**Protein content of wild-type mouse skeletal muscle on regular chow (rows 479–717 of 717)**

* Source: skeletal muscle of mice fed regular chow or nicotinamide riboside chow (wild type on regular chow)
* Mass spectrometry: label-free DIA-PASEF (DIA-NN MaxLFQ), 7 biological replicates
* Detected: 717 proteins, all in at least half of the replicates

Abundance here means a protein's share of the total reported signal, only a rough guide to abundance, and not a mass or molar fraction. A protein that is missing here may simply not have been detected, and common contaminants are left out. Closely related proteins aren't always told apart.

| Symbol | Accession | Amount (ppm) | Seen in |
| --- | --- | --- | --- |
| Jpt1 | P97825 | 110 | 6/7 |
| Ssr1 | Q9CY50 | 110 | 7/7 |
| Sgta | Q8BJU0 | 100 | 6/7 |
| B2m | P01887 | 100 | 7/7 |
| Ca2 | P00920 | 100 | 5/7 |
| Coq7 | P97478 | 100 | 7/7 |
| Vcl | Q64727 | 100 | 6/7 |
| Chp1 | P61022 | 100 | 7/7 |
| Psme1 | P97371 | 100 | 7/7 |
| Fhl3 | Q9R059 | 100 | 5/7 |
| Timm8b | P62077 | 100 | 7/7 |
| Tnnt2 | P50752 | 100 | 5/7 |
| Chmp4b | Q9D8B3 | 100 | 6/7 |
| Cirbp | P60824 | 100 | 6/7 |
| Slc25a3 | Q8VEM8 | 100 | 6/7 |
| Ndufc2 | Q9CQ54 | 100 | 7/7 |
| Timm10 | P62073 | 100 | 5/7 |
| Ehd1 | Q9WVK4 | 99 | 6/7 |
| S100a1 | P56565 | 98 | 6/7 |
| Pcp4l1 | Q6W8Q3 | 98 | 6/7 |
| Hnrnpab | Q99020 | 98 | 5/7 |
| Nt5c3a | Q9D020 | 97 | 6/7 |
| Dhdh | Q9DBB8 | 97 | 6/7 |
| Synpo2 | Q91YE8 | 96 | 7/7 |
| Col6a2 | Q02788 | 96 | 5/7 |
| Fdx1 | P46656 | 95 | 5/7 |
| Fetub | Q9QXC1 | 95 | 4/7 |
| Pzp | Q61838 | 94 | 5/7 |
| Slc25a4 | P48962 | 94 | 7/7 |
| Cct2 | P80314 | 94 | 5/7 |
| Rpl19 | P84099 | 93 | 5/7 |
| Adi1 | Q99JT9 | 92 | 7/7 |
| Alyref | O08583 | 92 | 7/7 |
| Bola1 | Q9D8S9 | 92 | 6/7 |
| Cbr2 | P08074 | 92 | 6/7 |
| Abhd11 | Q8K4F5 | 92 | 5/7 |
| Prnp | P04925 | 92 | 5/7 |
| Ndufs1 | Q91VD9 | 92 | 4/7 |
| Tubb5/Tubb3/Tubb4b/… | P99024 | 91 | 6/7 |
| Ndufv3 | Q8BK30 | 90 | 6/7 |
| Nfu1 | Q9QZ23 | 89 | 6/7 |
| Ppa1 | Q9D819 | 88 | 7/7 |
| Tcap | O70548 | 88 | 7/7 |
| Hibadh | Q99L13 | 87 | 5/7 |
| Idh2 | P54071 | 87 | 4/7 |
| Rbm38/Rbm24 | Q62176 | 87 | 4/7 |
| Auh | Q9JLZ3 | 86 | 5/7 |
| Cnpy2 | Q9QXT0 | 86 | 6/7 |
| Sgcg | P82348 | 86 | 7/7 |
| Ndufb4 | Q9CQC7 | 86 | 5/7 |
| Ndufs8 | Q8K3J1 | 85 | 4/7 |
| Col12a1 | Q60847 | 85 | 4/7 |
| Lamp1 | P11438 | 85 | 7/7 |
| Bpgm | P15327 | 85 | 6/7 |
| Ank1 | Q02357 | 84 | 6/7 |
| Pfdn2 | O70591 | 84 | 7/7 |
| Acat1 | Q8QZT1 | 83 | 6/7 |
| Ddt | O35215 | 82 | 6/7 |
| Ptma | P26350 | 82 | 6/7 |
| Npm1 | Q61937 | 82 | 6/7 |
| Sh3kbp1 | Q8R550 | 82 | 4/7 |
| Adsl | P54822 | 81 | 4/7 |
| Gpc1 | Q9QZF2 | 80 | 6/7 |
| Acp1 | Q9D358 | 80 | 5/7 |
| Thy1 | P01831 | 80 | 4/7 |
| Pdhx | Q8BKZ9 | 80 | 7/7 |
| Anxa3 | O35639 | 79 | 5/7 |
| Ppp3cb/Ppp3ca | P48453 | 79 | 5/7 |
| Psmc4 | P54775 | 79 | 7/7 |
| Pdcd10 | Q8VE70 | 79 | 5/7 |
| Serbp1 | Q9CY58 | 79 | 7/7 |
| Crkl | P47941 | 78 | 6/7 |
| Serping1 | P97290 | 78 | 5/7 |
| Ube2b | P63147 | 77 | 7/7 |
| Dnajb4 | Q9D832 | 77 | 4/7 |
| Lmnb2 | P21619 | 77 | 5/7 |
| Pfn2 | Q9JJV2 | 77 | 6/7 |
| Oxsr1 | Q6P9R2 | 76 | 6/7 |
| Ccdc43 | Q9CR29 | 76 | 7/7 |
| Pdia6 | Q922R8 | 76 | 7/7 |
| Fzd10 | Q8BKG4 | 75 | 5/7 |
| Mix23 | Q8R3Q6 | 75 | 7/7 |
| Dynll1/Dynll2 | P63168 | 75 | 6/7 |
| Nedd8 | P29595 | 75 | 5/7 |
| Mrrf | Q9D6S7 | 73 | 6/7 |
| Orm1 | Q60590 | 73 | 7/7 |
| Snrpd3 | P62320 | 72 | 7/7 |
| Lrpap1 | P55302 | 72 | 7/7 |
| Serpind1 | P49182 | 72 | 6/7 |
| Gstk1 | Q9DCM2 | 72 | 4/7 |
| Rpl9 | P51410 | 72 | 5/7 |
| Rcn2 | Q8BP92 | 71 | 7/7 |
| Rpl5 | P47962 | 71 | 7/7 |
| Synm | Q70IV5 | 71 | 7/7 |
| Ankrd2 | Q9WV06 | 71 | 4/7 |
| Psmb1 | O09061 | 70 | 6/7 |
| Tbca | P48428 | 70 | 4/7 |
| Cmbl | Q8R1G2 | 69 | 5/7 |
| Timm9 | Q9WV98 | 69 | 4/7 |
| Cyc1 | Q9D0M3 | 69 | 4/7 |
| Rpl8 | P62918 | 69 | 4/7 |
| Col15a1 | O35206 | 68 | 5/7 |
| Col6a1 | Q04857 | 68 | 6/7 |
| Arpc5l | Q9D898 | 68 | 7/7 |
| Bag3 | Q9JLV1 | 67 | 7/7 |
| Psmb6 | Q60692 | 67 | 6/7 |
| Ca1 | P13634 | 67 | 5/7 |
| Fga | E9PV24 | 67 | 5/7 |
| Rpl26 | P61255 | 67 | 5/7 |
| Dctn3 | Q9Z0Y1 | 66 | 6/7 |
| Canx | P35564 | 65 | 5/7 |
| Psma2 | P49722 | 65 | 6/7 |
| Psmc6 | P62334 | 65 | 4/7 |
| Tmed9 | Q99KF1 | 65 | 4/7 |
| Hsp90b1 | P08113 | 65 | 4/7 |
| Clu | Q06890 | 64 | 6/7 |
| Akr1a1 | Q9JII6 | 64 | 6/7 |
| Myot | Q9JIF9 | 63 | 4/7 |
| Synpo | Q8CC35 | 63 | 4/7 |
| Fam162a | Q9D6U8 | 63 | 4/7 |
| Serpina6 | Q06770 | 63 | 7/7 |
| Cox7c | P17665 | 62 | 4/7 |
| Pgam1 | Q9DBJ1 | 62 | 6/7 |
| Sgcd | P82347 | 62 | 6/7 |
| Ndufa10 | Q99LC3 | 61 | 4/7 |
| Tgfbi | P82198 | 61 | 6/7 |
| Erp29 | P57759 | 61 | 6/7 |
| Hnrnpd | Q60668 | 60 | 5/7 |
| Atp6v1e1 | P50518 | 60 | 5/7 |
| Psmc3 | O88685 | 59 | 5/7 |
| Ighg3 | P03987 | 59 | 5/7 |
| Rpl15 | Q9CZM2 | 59 | 5/7 |
| Vapa | Q9WV55 | 58 | 5/7 |
| Hdhd2 | Q3UGR5 | 58 | 5/7 |
| Mylk2 | Q8VCR8 | 58 | 6/7 |
| Psmd7 | P26516 | 58 | 4/7 |
| Rpl12 | P35979 | 58 | 6/7 |
| Rps2 | P25444 | 57 | 6/7 |
| Rps5 | P97461 | 57 | 5/7 |
| Gstz1 | Q9WVL0 | 57 | 6/7 |
| Psma6 | Q9QUM9 | 56 | 5/7 |
| Arpp19 | P56212 | 56 | 5/7 |
| Mcfd2 | Q8K5B2 | 55 | 5/7 |
| Hspb8 | Q9JK92 | 55 | 4/7 |
| Vapb | Q9QY76 | 55 | 4/7 |
| Rab5c/Rab5b/Rab5a | P35278 | 54 | 6/7 |
| Clpp | O88696 | 54 | 5/7 |
| Tuba1c/Tuba1a | P68373 | 54 | 6/7 |
| Hspg2 | Q05793 | 54 | 4/7 |
| Rpl17 | Q9CPR4 | 53 | 5/7 |
| Atp1b1 | P14094 | 53 | 6/7 |
| Plpbp | Q9Z2Y8 | 53 | 6/7 |
| Immt | Q8CAQ8 | 53 | 4/7 |
| Ola1 | Q9CZ30 | 53 | 7/7 |
| Eif4b | Q8BGD9 | 52 | 7/7 |
| Rps12 | P63323 | 52 | 5/7 |
| Tnxb | A0A5F8MPH8 | 51 | 4/7 |
| Rps7 | P62082 | 51 | 7/7 |
| Bzw2 | Q91VK1 | 51 | 4/7 |
| Nudc | O35685 | 50 | 7/7 |
| Nap1l1 | P28656 | 50 | 6/7 |
| Cp | Q61147 | 50 | 6/7 |
| Tst | P52196 | 49 | 7/7 |
| Ppp1r2 | Q9DCL8 | 49 | 6/7 |
| Glrx3 | Q9CQM9 | 48 | 6/7 |
| Lamp2 | P17047 | 48 | 6/7 |
| Pfdn5 | Q9WU28 | 47 | 6/7 |
| Cald1 | E9QA16 | 47 | 7/7 |
| Mybph | P70402 | 47 | 5/7 |
| Clec3b | P43025 | 46 | 5/7 |
| Prkcsh | O08795 | 45 | 4/7 |
| Sh3bgrl | Q9JJU8 | 45 | 4/7 |
| Ehd4 | Q9EQP2 | 45 | 5/7 |
| Hypk | Q9CR41 | 44 | 4/7 |
| Ly6c1/Ly6c2 | P0CW02 | 44 | 7/7 |
| Cacnb1 | Q8R3Z5 | 44 | 7/7 |
| Timm8a1 | Q9WVA2 | 43 | 4/7 |
| Rap1b/Rap1a | Q99JI6 | 43 | 5/7 |
| Ndufv1 | Q91YT0 | 43 | 5/7 |
| Ighg2b | P01867 | 42 | 5/7 |
| Marcks | P26645 | 42 | 7/7 |
| Cd200 | O54901 | 42 | 5/7 |
| Ckb | Q04447 | 42 | 5/7 |
| H2ax/H2ac21 | P27661 | 41 | 6/7 |
| Rps17 | P63276 | 41 | 6/7 |
| Trip10 | Q8CJ53 | 41 | 4/7 |
| Glrx5 | Q80Y14 | 41 | 4/7 |
| Cdc42 | P60766 | 40 | 4/7 |
| Hagh | Q99KB8 | 40 | 6/7 |
| Rpl4 | Q9D8E6 | 39 | 7/7 |
| Gpx1 | P11352 | 39 | 4/7 |
| Ndufaf4 | Q9D1H6 | 39 | 4/7 |
| Snap23 | O09044 | 39 | 4/7 |
| Smtnl1 | Q99LM3 | 38 | 4/7 |
| H2-L | P01897 | 37 | 5/7 |
| Btf3l4 | Q9CQH7 | 37 | 5/7 |
| Rps4x | P62702 | 37 | 4/7 |
| Otub1 | Q7TQI3 | 36 | 6/7 |
| Afm | O89020 | 35 | 4/7 |
| Thtpa | Q8JZL3 | 35 | 5/7 |
| Lasp1 | Q61792 | 35 | 4/7 |
| Klhl41 | A2AUC9 | 34 | 5/7 |
| Capza1 | P47753 | 34 | 6/7 |
| Snrpg | P62309 | 34 | 5/7 |
| Anxa1 | P10107 | 34 | 5/7 |
| Apoh | Q01339 | 34 | 4/7 |
| Napg | Q9CWZ7 | 34 | 5/7 |
| Vcp | Q01853 | 33 | 6/7 |
| Mup17 | B5X0G2 | 33 | 4/7 |
| Cbr1 | P48758 | 32 | 4/7 |
| Ubqln1 | Q8R317 | 31 | 5/7 |
| Ufm1 | P61961 | 31 | 4/7 |
| Mesd | Q9ERE7 | 30 | 5/7 |
| Hnrnpc | Q9Z204 | 29 | 4/7 |
| Ybx1 | P62960 | 29 | 6/7 |
| Ctsl | P06797 | 28 | 4/7 |
| Rpia | P47968 | 28 | 4/7 |
| Snrpf | P62307 | 28 | 5/7 |
| Anp32b | Q9EST5 | 28 | 4/7 |
| Decr1 | Q9CQ62 | 28 | 4/7 |
| Lrg1 | Q91XL1 | 28 | 5/7 |
| Cisd2 | Q9CQB5 | 27 | 4/7 |
| Npc2 | Q9Z0J0 | 27 | 4/7 |
| Ssb | P32067 | 26 | 4/7 |
| G3bp1 | P97855 | 25 | 4/7 |
| Stim1 | P70302 | 25 | 4/7 |
| Suclg1 | Q9WUM5 | 25 | 4/7 |
| Akr7a2 | Q8CG76 | 25 | 4/7 |
| Ssbp1 | Q9CYR0 | 23 | 6/7 |
| Tom1 | O88746 | 23 | 4/7 |
| Serpina3n | Q91WP6 | 22 | 4/7 |
| Rab1b/Rab1a | Q9D1G1 | 20 | 4/7 |
| RTRAF | Q9CQE8 | 20 | 4/7 |
| Pdcd6 | P12815 | 19 | 4/7 |
| Ppp1r12b | Q8BG95 | 19 | 4/7 |
| Vbp1 | P61759 | 18 | 4/7 |
| Gng12 | Q9DAS9 | 17 | 4/7 |
| Podxl | Q9R0M4 | 15 | 4/7 |
| Prxl2b | Q9DB60 | 13 | 5/7 |